**orf19.8222, NMT1 domain-containing protein in Candida albicans**

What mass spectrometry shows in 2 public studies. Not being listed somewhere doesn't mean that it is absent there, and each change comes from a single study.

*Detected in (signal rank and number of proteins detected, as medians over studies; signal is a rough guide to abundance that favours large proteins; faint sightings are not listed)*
  cultured cells  no. 480 of 3300 (1 study)
  bone marrow-derived macrophages (Mus musculus with Candida albicans)  no. 2700 of 9300 (1 study)

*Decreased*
  Spider medium vs YNB minimal medium [Candida albicans SC5314 cells]: 1.7× (n=4)